**Methanococcus maripaludis Conserved archaeal protein (MMP0083)**

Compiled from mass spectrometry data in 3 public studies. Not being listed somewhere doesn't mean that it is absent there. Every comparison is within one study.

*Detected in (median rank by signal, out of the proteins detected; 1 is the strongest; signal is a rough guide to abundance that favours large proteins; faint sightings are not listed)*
* cultured cells (Methanococcus maripaludis with Desulfovibrio vulgaris)	no. 340 of 3000 (1 study)
* cultured cells	no. 190 of 730 (3 studies, 180 to 210)

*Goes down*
* syntrophic coculture of Methanococcus maripaludis and Desulfovibrio vulgaris | HR2 coculture sample 300 vs ancestral coculture | 4.9-fold (n=5)
* syntrophic coculture of Methanococcus maripaludis and Desulfovibrio vulgaris | HR2 coculture sample 1000 vs ancestral coculture | 6.5-fold (n=5)